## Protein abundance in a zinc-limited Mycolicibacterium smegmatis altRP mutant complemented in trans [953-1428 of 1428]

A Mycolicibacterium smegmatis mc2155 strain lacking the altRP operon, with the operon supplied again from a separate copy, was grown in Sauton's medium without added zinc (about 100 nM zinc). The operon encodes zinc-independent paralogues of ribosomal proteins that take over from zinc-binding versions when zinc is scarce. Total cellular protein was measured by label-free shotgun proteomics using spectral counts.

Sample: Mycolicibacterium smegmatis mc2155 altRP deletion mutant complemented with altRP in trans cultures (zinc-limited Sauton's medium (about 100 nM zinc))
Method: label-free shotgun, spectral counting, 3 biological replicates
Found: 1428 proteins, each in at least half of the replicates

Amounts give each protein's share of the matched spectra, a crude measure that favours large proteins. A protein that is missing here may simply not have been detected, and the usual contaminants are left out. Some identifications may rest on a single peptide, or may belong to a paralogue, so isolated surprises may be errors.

MSMEG_5752 (Knr4/Smi1-like domain-containing protein): 150 ppm; MSMEG_2546 (Transcriptional Regulator, GntR family protein): 150 ppm; MSMEG_2614 (ElaA protein): 150 ppm; MSMEG_0948 (UPF0336 protein MSMEG_0948): 150 ppm; MSMEG_0971 (Thioredoxin domain-containing protein): 150 ppm; MSMEG_6008 (Acetyl-CoA acetyltransferase): 150 ppm; MSMEG_5903 (Oxidoreductase, short chain dehydrogenase/reductase family protein): 150 ppm; MSMEG_5538 ([NADP+] succinate-semialdehyde dehydrogenase): 150 ppm; MSMEG_4486 (Transcriptional regulator, ArsR family protein): 150 ppm; MSMEG_5355 (Uncharacterized protein): 150 ppm; MSMEG_6678 (Uncharacterized protein): 150 ppm; MSMEG_6761 (Glycerol-3-phosphate dehydrogenase): 150 ppm; MSMEG_0798 (Uncharacterized protein): 140 ppm; mpa (Proteasome-associated ATPase): 140 ppm; MSMEG_5061 (Bacterial extracellular solute-binding protein): 140 ppm; MSMEG_6112 (Hydrolase): 140 ppm; MSMEG_0717 (Aldose 1-epimerase subfamily protein): 140 ppm; MSMEG_5401 (Polyketide cyclase / dehydrase and lipid transport): 140 ppm; MSMEG_6281 (N-acetylmuramoyl-L-alanine amidase): 140 ppm; MSMEG_3871: 140 ppm; argD (Acetylornithine aminotransferase): 140 ppm.
MSMEG_6048 (Cobalamin synthesis protein/P47K): 140 ppm; MSMEG_0732: 140 ppm; MSMEG_4268 (cytochrome-c oxidase): 140 ppm; MSMEG_4633 (Peptidase S9, prolyl oligopeptidase): 140 ppm; MSMEG_5310 (SAM-dependent methyltransferase): 140 ppm; MSMEG_6741 (Antar domain protein): 140 ppm; MSMEG_0076 (Antigen MTB48): 140 ppm; MSMEG_6800 (Phosphoribulokinase/uridine kinase): 140 ppm; MSMEG_1749 (Monooxygenase): 140 ppm; ponA1 (Penicillin-binding protein 1A): 140 ppm; MSMEG_1130 (Uncharacterized protein): 140 ppm; MSMEG_6099 (Probable conserved transmembrane protein rich in alanine): 140 ppm; MSMEG_1502 (ABC transporter, ATP-binding protein): 140 ppm; MSMEG_6476 (Large secreted protein): 140 ppm; MSMEG_6391 (Propionyl-CoA carboxylase beta chain): 130 ppm; MSMEG_5150 (Putative pterin-4-alpha-carbinolamine dehydratase): 130 ppm; MSMEG_6725 (ABC transporter, ATP-binding protein): 130 ppm; MSMEG_6210 (Phosphodiesterase): 130 ppm; MSMEG_0058 (Secretion protein EspD): 130 ppm; MSMEG_5210 (Hydrolase): 130 ppm; MSMEG_0551 (ABC nitrate/sulfonate/bicarbonate transporter, ATPase subunit): 130 ppm.
MSMEG_3540 (Uncharacterized protein): 130 ppm; MSMEG_5042: 130 ppm; MSMEG_2739 (LGFP repeat protein): 130 ppm; MSMEG_5893 (Mammalian cell entry protein): 130 ppm; MSMEG_1642 (ABC transporter, ATP-binding protein): 130 ppm; MSMEG_6251 (PknH-like extracellular domain-containing protein): 130 ppm; MSMEG_4646 (Pyruvate synthase): 130 ppm; MSMEG_2089: 130 ppm; MSMEG_1681 (Endoribonuclease L-PSP superfamily protein): 130 ppm; MSMEG_2924 (Permease binding-protein component): 130 ppm; MSMEG_3492 (Phosphodiesterase): 130 ppm; MSMEG_4644: 130 ppm; MSMEG_3465 (Acyl-AMP synthetase): 130 ppm; MSMEG_3918 (Uncharacterized protein): 130 ppm; aac (Aminoglycoside 2'-N-acetyltransferase): 130 ppm; cynT (Carbonic anhydrase): 130 ppm; MSMEG_4079 (Hydrolase): 130 ppm; MSMEG_5375 (GntR-family protein transcriptional regulator): 130 ppm; MSMEG_4700: 130 ppm; MSMEG_4176 (Activator of Hsp90 ATPase homologue 1/2-like C-terminal domain-containing protein): 130 ppm; MSMEG_4330 (Short chain dehydrogenase): 130 ppm.
MSMEG_4215 (Phosphoribosyltransferase): 130 ppm; MSMEG_3125 (Cysteine desulfurase): 130 ppm; hemL (Glutamate-1-semialdehyde 2,1-aminomutase): 120 ppm; MSMEG_6730 (Oxidoreductase YdbC): 120 ppm; MSMEG_3978 (Beta-lactamase): 120 ppm; MSMEG_0251 (NYN domain-containing protein): 120 ppm; purA (Adenylosuccinate synthetase): 120 ppm; MSMEG_5511 (von Willebrand factor, type A): 120 ppm; pgi (Glucose-6-phosphate isomerase): 120 ppm; MSMEG_3851 (LppI protein): 120 ppm; acpS (Holo-[acyl-carrier-protein] synthase): 120 ppm; MSMEG_4966 (CalU12 protein): 120 ppm; secA1 (Protein translocase subunit SecA 1): 120 ppm; MSMEG_4723 (Helicase HerA-like C-terminal domain-containing protein): 120 ppm; MSMEG_4274: 120 ppm; MSMEG_4560 (Periplasmic binding protein): 120 ppm; MSMEG_3384 (Isoflavone reductase): 120 ppm; MSMEG_2498 (DUF3830 domain-containing protein): 120 ppm; MSMEG_6341 (6-phosphogluconate dehydrogenase, NAD-binding): 120 ppm; MSMEG_5270 (Cystathionine beta-synthase): 120 ppm; MSMEG_4502 (Ribosomal RNA small subunit methyltransferase E): 120 ppm.
MSMEG_6911 (ABC transporter, ATP-binding protein GluA): 120 ppm; MSMEG_0806 (Hydrolase): 120 ppm; MSMEG_3238 (Sulfurtransferase): 120 ppm; MSMEG_2359 (Methionine synthase, vitamin-B12 independent): 120 ppm; ureC (Urease subunit alpha): 120 ppm; MSMEG_6265 (Transcriptional regulator): 120 ppm; MSMEG_4231: 120 ppm; MSMEG_5315 (N-acetylmuramoyl-L-alanine amidase): 120 ppm; rpsR2 (Small ribosomal subunit protein bS18B): 110 ppm; MSMEG_0053 (CobQ/CobB/MinD/ParA nucleotide binding domain-containing protein): 110 ppm; MSMEG_4329 (Propionyl-CoA carboxylase beta chain): 110 ppm; MSMEG_3491 (Uncharacterized protein): 110 ppm; MSMEG_1959 (UPF0182 protein MSMEG_1959/MSMEI_1915): 110 ppm; MSMEG_3473: 110 ppm; MSMEG_1650 (Methyltransferase type 11): 110 ppm; MSMEG_3665 (TrkA domain protein): 110 ppm; MSMEG_6665 (Integral membrane protein): 110 ppm; MSMEG_6935 (N-acetylmuramoyl-L-alanine amidase): 110 ppm; MSMEG_1668 (Pyridoxamine 5'-phosphate oxidase family protein): 110 ppm; MSMEG_5132: 110 ppm; MSMEG_2065 (YceI like family protein): 110 ppm.
MSMEG_5887 (Intersectin-EH binding protein Ibp1): 110 ppm; prfB (Peptide chain release factor 2): 110 ppm; MSMEG_4342 (Metallo-beta-lactamase family protein): 110 ppm; MSMEG_3628 (ComA operon protein 2): 110 ppm; MSMEG_3543 (Soluble secreted antigen MPT53): 110 ppm; MSMEG_2424: 110 ppm; MSMEG_4745 (ErfK/YbiS/YcfS/YnhG family protein): 110 ppm; MSMEG_3642: 100 ppm; MSMEG_5227: 100 ppm; dacB (Carboxypeptidase DacB): 100 ppm; MSMEG_3970 (amidase): 100 ppm; MSMEG_6081 (Uncharacterized protein): 100 ppm; MSMEG_6271: 100 ppm; MSMEG_1813 (Propionyl-CoA carboxylase beta chain): 100 ppm; MSMEG_1645 (NADH:flavin oxidoreductase/nadh oxidase): 100 ppm; MSMEG_5053 (Putative oxidoreductase SadH): 100 ppm; MSMEG_0825: 100 ppm; MSMEG_3000 (Metallopeptidase, zinc binding): 100 ppm; MSMEG_4909 (Uncharacterized protein): 100 ppm; MSMEG_1554: 100 ppm; MSMEG_3171 (Uncharacterized protein): 100 ppm.
aceE (Pyruvate dehydrogenase E1 component): 100 ppm; MSMEG_0682 (Mycothiol-dependent maleylpyruvate isomerase metal-binding domain-containing protein): 97 ppm; MSMEG_1517 (Spfh domain/band 7 family protein, putative): 96 ppm; MSMEG_5448: 96 ppm; MSMEG_4659 (GntR-family protein transcriptional regulator): 96 ppm; mspD (Porin MspD): 96 ppm; MSMEG_1184 (Serine esterase, cutinase family protein): 96 ppm; MSMEG_2538 (MarR-family protein transcriptional regulator): 96 ppm; MSMEG_3752 (Uncharacterized protein): 96 ppm; MSMEG_3442 (Cyclohexadienyl dehydratase): 96 ppm; MSMEG_0100 (Phosphotyrosine protein phosphatase ptpb): 96 ppm; MSMEG_2611 (Pyridine nucleotide-disulphide oxidoreductase family protein): 96 ppm; kstR (HTH-type transcriptional repressor KstR): 96 ppm; MSMEG_6158 (Uncharacterized protein): 95 ppm; MSMEG_6815 (Secreted protein): 95 ppm; MSMEG_6596 (5,10-methylenetetrahydrofolate reductase): 95 ppm; MSMEG_0644 (Cupin domain protein): 95 ppm; MSMEG_6512 (Acyl-CoA dehydrogenase domain protein): 95 ppm; MSMEG_0305 (Acyltransferase domain protein): 95 ppm; MSMEG_6575 (Beta-lactamase): 95 ppm; MSMEG_5275 (Permease of the major facilitator superfamily protein): 95 ppm.
MSMEG_1610: 95 ppm; MSMEG_1806 (MobA-like NTP transferase domain-containing protein): 95 ppm; MSMEG_0552 (OsmC-like protein): 95 ppm; MSMEG_5477 (2-hydroxy-3-oxopropionate reductase): 95 ppm; MSMEG_4965 (Uncharacterized protein): 95 ppm; MSMEG_1157 (3-oxoacyl-[acyl-carrier-protein] reductase MabA): 95 ppm; MSMEG_0399: 95 ppm; rpsZ (Small ribosomal subunit protein uS14B): 95 ppm; MSMEG_0913 (Methoxy mycolic acid synthase 1): 94 ppm; adhc1 (NADP-dependent alcohol dehydrogenase C 1): 94 ppm; MSMEG_2073 (CAIB/BAIF family protein): 94 ppm; MSMEG_4652 (D-oliose 4-ketoreductase): 94 ppm; dprE1 (Decaprenylphosphoryl-beta-D-ribose oxidase): 94 ppm; MSMEG_6939 (Soj family protein): 94 ppm; MSMEG_6211 (Uncharacterized protein): 94 ppm; MSMEG_6464 (Thioesterase domain-containing protein): 94 ppm; MSMEG_0118 (Zinc finger CGNR domain-containing protein): 94 ppm; espG1 (ESX-1 secretion-associated protein EspG1): 94 ppm; MSMEG_5831: 94 ppm; MSMEG_6567 (Iron-dependent peroxidase): 93 ppm; MSMEG_6020 (D-xylose-binding periplasmic protein): 92 ppm.
MSMEG_0212 (Lyase): 87 ppm; MSMEG_3980 (Transcriptional regulator, GntR family protein): 87 ppm; MSMEG_3141 (Conserved domain protein): 87 ppm; MSMEG_5617 (Immunogenic protein MPT63): 86 ppm; MSMEG_1894 (Short chain dehydrogenase): 86 ppm; MSMEG_0366 (Uncharacterized protein): 86 ppm; alaS (Alanine--tRNA ligase): 86 ppm; MSMEG_3300 (Oxidoreductase, Gfo/Idh/MocA family protein): 86 ppm; MSMEG_6823 (Short-chain dehydrogenase/reductase SDR): 86 ppm; MSMEG_0909 (Acyl-ACP thioesterase superfamily protein): 86 ppm; MSMEG_0767 (Lumazine-binding protein): 86 ppm; MSMEG_4957 (Homoserine dehydrogenase): 85 ppm; MSMEG_0436 (Allophanate hydrolase subunit 1): 85 ppm; MSMEG_5795 (4-amino-4-deoxychorismate lyase): 85 ppm; MSMEG_0940 (Transmembrane protein): 85 ppm; MSMEG_6864 (Transcription regulator): 85 ppm; MSMEG_2897 (CASTOR ACT domain-containing protein): 85 ppm; MSMEG_1295 (5-hydroxyisourate hydrolase): 85 ppm; MSMEG_0081 (DNA-binding protein): 85 ppm; MSMEG_6192 (DUF4177 domain-containing protein): 85 ppm; MSMEG_3309 (tryptophan synthase): 85 ppm.
MSMEG_3246 (Transcriptional regulatory protein PdtaR): 84 ppm; MSMEG_6916 (Short chain dehydrogenase): 84 ppm; MSMEG_0831 (3-oxoacyl-[acyl-carrier-protein] reductase MabA): 84 ppm; MSMEG_6455 (Metallo-beta-lactamase superfamily protein,putative): 84 ppm; MSMEG_4973 (Glyoxalase/bleomycin resistance protein/dioxygenase): 84 ppm; MSMEG_5895 (Virulence factor mce family protein): 84 ppm; MSMEG_0876 (Short chain dehydrogenase): 84 ppm; MSMEG_6085 (Hydrolase, alpha/beta hydrolase fold family protein): 84 ppm; MSMEG_6150 (4-carboxymuconolactone decarboxylase): 84 ppm; MSMEG_3839: 84 ppm; MSMEG_1124 (Ferredoxin): 84 ppm; MSMEG_1066 (Uncharacterized protein): 84 ppm; MSMEG_3347 (Nitrilase/cyanide hydratase and apolipoprotein N-acyltransferase): 84 ppm; MSMEG_0938 (DUF3109 family protein): 84 ppm; MSMEG_5552 (Uncharacterized protein): 84 ppm; MSMEG_3564: 84 ppm; MSMEG_2618: 84 ppm; MSMEG_0883 (Amidohydrolase family protein): 83 ppm; acyP (Acylphosphatase): 82 ppm; MSMEG_4088 (Transposase): 76 ppm; MSMEG_1662 (Taurine-pyruvate aminotransferase): 76 ppm.
MSMEG_1804 (RNA polymerase sigma-F factor): 76 ppm; MSMEG_1215 (Serine/threonine-protein kinase PknE, putative): 76 ppm; ruvA (Holliday junction branch migration complex subunit RuvA): 75 ppm; MSMEG_2762 (inositol-phosphate phosphatase): 75 ppm; MSMEG_1573: 75 ppm; MSMEG_5024 (T/U mismatch-specific DNA glycosylase): 75 ppm; whiA (Probable cell division protein WhiA): 74 ppm; nusB (Transcription antitermination protein NusB): 74 ppm; MSMEG_6412 (Uncharacterized protein): 74 ppm; MSMEG_6040 (Secreted protein): 74 ppm; MSMEG_2444 (Dienelactone hydrolase family protein): 74 ppm; egtC (Gamma-glutamyl-hercynylcysteine sulfoxide hydrolase): 74 ppm; MSMEG_4894 (DUF4333 domain-containing protein): 74 ppm; MSMEG_6102: 74 ppm; pdxH (Pyridoxine/pyridoxamine 5'-phosphate oxidase): 74 ppm; MSMEG_2127 (Uroporphyrin-III C-methyltransferase): 74 ppm; MSMEG_5292 (PASTA domain-containing protein): 74 ppm; fadE5 (Broad-specificity linear acyl-CoA dehydrogenase FadE5): 74 ppm; MSMEG_5212 (Uncharacterized protein): 74 ppm; MSMEG_5017 (Lipoprotein): 74 ppm; MSMEG_6907 (MmcI protein): 74 ppm.
MSMEG_1676: 74 ppm; MSMEG_6482 (Secreted protein): 74 ppm; MSMEG_1062 (O-succinylbenzoic acid--CoA ligase): 74 ppm; MSMEG_4005 (Calcium-binding protein): 74 ppm; MSMEG_2597 (Aldehyde dehydrogenase): 73 ppm; MSMEG_5027 (Glyoxalase family protein): 73 ppm; MSMEG_3394 (Cupin domain protein): 73 ppm; MSMEG_3532 (threonine ammonia-lyase): 73 ppm; MSMEG_3215 (ABC-type molybdenum transport system, ATPase component/photorepair protein PhrA): 73 ppm; MSMEG_2155 (enoyl-[acyl-carrier-protein] reductase): 73 ppm; MSMEG_3435 (ParD-like antitoxin of type II toxin-antitoxin system): 73 ppm; MSMEG_6037 (2-hydroxy-6-ketonona-2,4-dienedioic acid hydrolase): 73 ppm; MSMEG_5028 (HIT family protein): 73 ppm; topoN (Topoisomerase subunit TopoN): 73 ppm; MSMEG_4686 (Oxidoreductase YdbC): 73 ppm; MSMEG_5513 (non-specific serine/threonine protein kinase): 73 ppm; psd (Phosphatidylserine decarboxylase proenzyme): 73 ppm; MSMEG_2615 (Chelatase): 73 ppm; MSMEG_0932 (ROK family protein): 71 ppm; MSMEG_2983 (Secreted protein): 65 ppm; MSMEG_6317 (Lipolytic enzyme, G-D-S-L): 65 ppm.
MSMEG_1783 (Uncharacterized protein): 65 ppm; MSMEG_6903 (Transcriptional regulator, PadR family protein): 65 ppm; MSMEG_0166 (GntR-family protein transcriptional regulator): 65 ppm; purC (Phosphoribosylaminoimidazole-succinocarboxamide synthase): 64 ppm; MSMEG_1129 (D-amino-acid dehydrogenase): 64 ppm; MSMEG_0713 (Transcriptional regulator, MerR family protein): 64 ppm; MSMEG_1194 (Uncharacterized protein): 64 ppm; MSMEG_6541 (Anti-sigma factor antagonist): 64 ppm; pat (Aromatic amino acid aminotransferase): 64 ppm; MSMEG_5466 (Oxidoreductase): 64 ppm; MSMEG_0575 (MmpS1 protein): 64 ppm; MSMEG_1673: 64 ppm; mshB (1D-myo-inositol 2-acetamido-2-deoxy-alpha-D-glucopyranoside deacetylase): 64 ppm; MSMEG_0683 (SnoaL-like domain-containing protein): 64 ppm; argB (Acetylglutamate kinase): 64 ppm; MSMEG_3898: 64 ppm; MSMEG_1015 (Transcriptional regulator, TetR family protein): 64 ppm; MSMEG_1374 (Ribose ABC transporter, periplasmic binding protein): 63 ppm; rshA (Anti-sigma factor RshA): 63 ppm; MSMEG_2112 (Secreted protein): 63 ppm; MSMEG_2626 (YlxR domain-containing protein): 63 ppm.
MSMEG_1811 (Nucleoside triphosphate pyrophosphatase): 63 ppm; MSMEG_4322 (Uncharacterized protein): 63 ppm; MSMEG_2975 (Metallo-beta-lactamase family protein): 63 ppm; nagB (Glucosamine-6-phosphate deaminase): 63 ppm; MSMEG_3738: 63 ppm; MSMEG_0260 (DNA-binding protein): 63 ppm; MSMEG_4804 (Hemophore-related protein): 63 ppm; MSMEG_6098 (Chalcone/stilbene synthase family protein): 63 ppm; esxB (ESAT-6-like protein EsxB): 63 ppm; MSMEG_1479 (Putative S-adenosyl-L-methionine-dependent methyltransferase MSMEG_1479/MSMEI_1443): 63 ppm; MSMEG_6945: 63 ppm; MSMEG_1042 (Intersectin-EH binding protein Ibp1): 63 ppm; MSMEG_1176 (PE-PPE domain-containing protein): 63 ppm; MSMEG_4598: 63 ppm; MSMEG_1737 (RNA pseudouridylate synthase): 63 ppm; MSMEG_2754 (DUF3039 domain-containing protein): 63 ppm; MSMEG_6396 (Antigen 85-C): 63 ppm; MSMEG_1873 (Thymidylate kinase): 63 ppm; MSMEG_5824: 63 ppm; MSMEG_1998 (Hydrolase, alpha/beta fold family protein): 63 ppm; MSMEG_4586 (ABC nitrate/sulfonate/bicarbonate family protein transporter, periplasmic ligand binding protein): 63 ppm.
MSMEG_4282 (Uncharacterized protein): 63 ppm; MSMEG_2387: 63 ppm; MSMEG_6301: 63 ppm; mmpL3 (Trehalose monomycolate exporter MmpL3): 63 ppm; MSMEG_4263 (Cytochrome bc1 complex cytochrome b subunit): 63 ppm; MSMEG_4690: 63 ppm; MSMEG_3651 (Membrane associated protein): 63 ppm; MSMEG_4196 (LppL protein): 63 ppm; prmC (Release factor glutamine methyltransferase): 63 ppm; MSMEG_6602 (Oxidoreductase): 63 ppm; MSMEG_6273 (Integral membrane protein): 63 ppm; MSMEG_0540 (Transcriptional regulator, putative): 63 ppm; MSMEG_6253 (Fur family protein transcriptional regulator): 63 ppm; MSMEG_2752: 62 ppm; MSMEG_4905: 62 ppm; bioD (ATP-dependent dethiobiotin synthetase BioD): 62 ppm; bphI-2 (4-hydroxy-2-oxovalerate aldolase 2): 62 ppm; era (GTPase Era): 62 ppm; MSMEG_5635 (Kanamycin biosynthetic protein): 61 ppm; MSMEG_2768 (OB-fold nucleic acid binding domain protein): 61 ppm; MSMEG_1917 (Biotinylated protein TB7.3 homolog): 54 ppm.
dapE (Succinyl-diaminopimelate desuccinylase): 54 ppm; MSMEG_5352 (N-acetyltransferase domain-containing protein): 54 ppm; MSMEG_6314 (Haloalkane dehalogenase 1): 54 ppm; MSMEG_3750: 54 ppm; MSMEG_1939 (6-O-methylguanine DNA methyltransferase, DNA binding domain subfamily protein): 54 ppm; MSMEG_5238 (DUF4245 domain-containing protein): 54 ppm; MSMEG_6227 (Transcriptional regulator, PadR family protein): 54 ppm; MSMEG_3528 (ErfK/YbiS/YcfS/YnhG family protein): 54 ppm; MSMEG_5285 (Phospholipase, patatin family protein): 54 ppm; MSMEG_1214 (Oxidoreductase): 54 ppm; MSMEG_6597 (Hydrolase of the alpha/beta superfamily protein): 54 ppm; MSMEG_0234 (Metallopeptidase): 54 ppm; MSMEG_2433 (D-alanyl-D-alanine carboxypeptidase): 54 ppm; MSMEG_2599 (GntR-family protein transcriptional regulator): 54 ppm; MSMEG_3688 (Uncharacterized protein): 53 ppm; MSMEG_0387 (Rmt2 protein): 53 ppm; mraZ (Transcriptional regulator MraZ): 53 ppm; MSMEG_5359: 53 ppm; MSMEG_0837 (Lipoprotein): 53 ppm; MSMEG_2377 (P49 protein): 53 ppm; MSMEG_5472 (5-formyltetrahydrofolate cyclo-ligase): 53 ppm.
MSMEG_2105 (ATP dependent DNA ligase): 53 ppm; ligC (DNA ligase C1): 53 ppm; thrB (Homoserine kinase): 53 ppm; MSMEG_4112 (Long-chain-fatty-acid--CoA ligase FadD13): 53 ppm; patA (Phosphatidylinositol mannoside acyltransferase): 53 ppm; MSMEG_0129 (Cyclase/dehydrase family protein): 53 ppm; MSMEG_3759 (Putative 3-methyladenine DNA glycosylase): 53 ppm; MSMEG_6392 (Polyketide synthase): 53 ppm; MSMEG_2412: 53 ppm; MSMEG_5734 (Alpha-methylacyl-CoA racemase): 53 ppm; MSMEG_1823 (TIGR03089 family protein): 53 ppm; MSMEG_3908 (Thioesterase): 53 ppm; MSMEG_4311 (SURF1-like protein): 53 ppm; MSMEG_0775 (Metallo-beta-lactamase superfamily protein): 53 ppm; MSMEG_1286 (Sulfatase family protein): 53 ppm; MSMEG_5862 (Short chain dehydrogenase): 53 ppm; mazG (Nucleoside triphosphate pyrophosphohydrolase): 53 ppm; mftB (Peptide chaperone MftB): 53 ppm; pbpA (Peptidoglycan D,D-transpeptidase PbpA): 53 ppm; MSMEG_2128 (Lysine N-acyltransferase MbtK): 53 ppm; MSMEG_0240 (Uncharacterized protein): 52 ppm.
MSMEG_6921 (UPF0301 protein MSMEG_6921/MSMEI_6732): 52 ppm; MSMEG_3845 (UPF0235 protein MSMEG_3845): 52 ppm; MSMEG_4256 (NLP/P60 family protein): 52 ppm; MSMEG_3045 (Integral membrane protein): 52 ppm; MSMEG_5243 (Helix-turn-helix motif): 52 ppm; MSMEG_5376 (Peptidase): 52 ppm; efp (Elongation factor P): 52 ppm; MSMEG_5272 (Conserved exported protein): 52 ppm; MSMEG_1273 (DUF732 domain-containing protein): 43 ppm; MSMEG_1926 (Phosphoglycerate mutase family protein): 43 ppm; MSMEG_4156 (Transposase): 43 ppm; murI (Glutamate racemase): 43 ppm; MSMEG_2080 (Acyl-CoA dehydrogenase): 43 ppm; MSMEG_4969 (Two-component system response regulator): 43 ppm; def (Peptide deformylase): 43 ppm; ksdD (3-oxosteroid 1-dehydrogenase): 43 ppm; MSMEG_3121 (DNA-binding protein): 43 ppm; MSMEG_0743 (Xanthine dehydrogenase): 43 ppm; MSMEG_3470 (NAD-dependent epimerase/dehydratase): 43 ppm; MSMEG_1805 (Uncharacterized protein): 43 ppm; MSMEG_1832 (Exonuclease): 42 ppm.
MSMEG_6193 (Anion-transporting ATPase): 42 ppm; MSMEG_6197 (Diaminopimelate decarboxylase): 42 ppm; MSMEG_3641 (VWFA domain-containing protein): 42 ppm; MSMEG_6320 (Diol dehydrase gamma subunit): 42 ppm; tatB (Sec-independent protein translocase protein TatB): 42 ppm; MSMEG_5722 (Uncharacterized protein): 42 ppm; MSMEG_3582: 42 ppm; MSMEG_2400: 42 ppm; MSMEG_6105: 42 ppm; MSMEG_5184 (Alpha-methylacyl-CoA racemase): 42 ppm; MSMEG_2758: 42 ppm; MSMEG_1030 (Monooxygenase): 42 ppm; MSMEG_4093 (Oxidoreductase, aldo/keto reductase family protein): 42 ppm; pyrF (Orotidine 5'-phosphate decarboxylase): 42 ppm; MSMEG_5940 (2-keto-4-pentenoate hydratase): 42 ppm; MSMEG_1928 (Regulatory protein): 42 ppm; MSMEG_3753 (Hydrolase): 42 ppm; MSMEG_1777 (UsfY protein): 42 ppm; MSMEG_1803 (RsbW protein): 42 ppm; MSMEG_2431 (Amidohydrolase 3): 42 ppm; MSMEG_0692 (Molecular chaperone): 42 ppm.
purT (Formate-dependent phosphoribosylglycinamide formyltransferase): 42 ppm; MSMEG_2451 (HAD-superfamily protein hydrolase, subfamily protein IIA): 42 ppm; MSMEG_1936 (Peptidase metallopeptidase domain-containing protein): 42 ppm; MSMEG_5913 (Dioxygenase): 42 ppm; MSMEG_4950: 42 ppm; MSMEG_4484 (Conserved transmembrane protein): 41 ppm; MSMEG_2521 (amidase): 41 ppm; MSMEG_6064 (Lipoprotein): 41 ppm; MSMEG_1515 (histidine kinase): 41 ppm; MSMEG_4367 (Formamidase): 41 ppm; MSMEG_2699 (Erythromycin biosynthesis protein CIII-like C-terminal domain-containing protein): 41 ppm; MSMEG_5671 (YbaK/prolyl-tRNA synthetase associated region): 33 ppm; MSMEG_0423 (Secreted protein): 33 ppm; clgR (Transcriptional regulator ClgR): 33 ppm; MSMEG_3372 (Transcriptional regulator, ArsR family protein): 33 ppm; MSMEG_2164 (Transcriptional regulator, putative): 33 ppm; coaD (Phosphopantetheine adenylyltransferase): 33 ppm; menC (o-succinylbenzoate synthase): 33 ppm; MSMEG_1360 (Endonuclease/exonuclease/phosphatase): 33 ppm; MSMEG_1047 (Nudix hydrolase): 33 ppm; MSMEG_6755 (Isoflavone reductase): 32 ppm.
MSMEG_5343 (PAS domain S-box/diguanylate cyclase (GGDEF) domain-containing protein): 32 ppm; MSMEG_2761 (Secreted alanine rich protein): 32 ppm; MSMEG_3041 (Thiopurine S-methyltransferase (Tpmt) superfamily protein): 32 ppm; MSMEG_3317: 32 ppm; MSMEG_0638 (Conserved hypothetical proline and threonine rich protein): 32 ppm; MSMEG_4713 (HpcH/HpaI aldolase/citrate lyase family protein): 32 ppm; MSMEG_4284 (TIGR01777 family protein): 32 ppm; MSMEG_1434 (SnoaL-like domain-containing protein): 32 ppm; MSMEG_0679 (DUF7159 domain-containing protein): 32 ppm; MSMEG_6801 (Kinase, pfkB family protein): 32 ppm; MSMEG_2585 (DUF1707 domain-containing protein): 32 ppm; MSMEG_4708 (Methyltransferase): 32 ppm; lfrR (HTH-type transcriptional repressor LfrR): 32 ppm; MSMEG_6738 (Probable transcriptional regulator YdhC): 32 ppm; MSMEG_6206 (non-specific serine/threonine protein kinase): 32 ppm; MSMEG_1722 (Uncharacterized protein): 32 ppm; MSMEG_1414 (Amidinotransferase): 32 ppm; MSMEG_0139 (Mce-family protein mce1f): 32 ppm; MSMEG_2119: 32 ppm; MSMEG_4705 (Diacylglycerol O-acyltransferase): 32 ppm; MSMEG_2420 (DUF4878 domain-containing protein): 32 ppm.
MSMEG_1922: 32 ppm; MSMEG_3782 (Endoribonuclease L-PSP, putative): 32 ppm; hisB (Imidazoleglycerol-phosphate dehydratase): 32 ppm; MSMEG_6584 (Acyl-CoA dehydrogenase): 32 ppm; MSMEG_1011 (Short chain dehydrogenase): 32 ppm; MSMEG_5154 (DUF1059 domain-containing protein): 32 ppm; MSMEG_2032 (Pyridoxal phosphate homeostasis protein): 32 ppm; MSMEG_2643 (DUF1802 family protein): 32 ppm; MSMEG_5223 (DUF6542 domain-containing protein): 32 ppm; MSMEG_4720 (Mycobacterium membrane protein): 32 ppm; MSMEG_3608 (Acetyl-CoA acetyltransferase): 32 ppm; MSMEG_1728 (ISMsm1, transposase orfA): 32 ppm; MSMEG_2068 (DUF6285 domain-containing protein): 32 ppm; MSMEG_3229 (DUF4190 domain-containing protein): 32 ppm; MSMEG_1636 (Putative tRNA (cytidine(34)-2'-O)-methyltransferase): 32 ppm; MSMEG_5904 (Ferredoxin): 32 ppm; MSMEG_2458 (SsuA/THI5-like domain-containing protein): 32 ppm; MSMEG_4580: 31 ppm; MSMEG_3455: 31 ppm; MSMEG_3771: 31 ppm; MSMEG_5430 (Retinol dehydrogenase 13): 31 ppm.
MSMEG_0897 (Four-carbon acid sugar kinase family protein): 31 ppm; MSMEG_6380 (WXG100 family type VII secretion target): 31 ppm; MSMEG_1073 (Oxidoreductase, short-chain dehydrogenase/reductase family protein): 31 ppm; MSMEG_5055 (NAD-dependent malic enzyme): 31 ppm; MSMEG_5280 (Cysteine dioxygenase type I superfamily protein): 31 ppm; MSMEG_0964 (Pyridoxamine 5'-phosphate oxidase family protein): 31 ppm; MSMEG_6362 (Quinone oxidoreductase): 31 ppm; MSMEG_6919 (Proline-rich 28 kDa antigen): 31 ppm; MSMEG_2397 (Transcriptional regulatory protein, AsnC family protein): 31 ppm; murD (UDP-N-acetylmuramoylalanine--D-glutamate ligase): 31 ppm; MSMEG_2123: 31 ppm; MSMEG_6558 (Enoyl-CoA hydratase): 31 ppm; MSMEG_1930 (RNA helicase): 31 ppm; MSMEG_6255 (DUF4185 domain-containing protein): 31 ppm.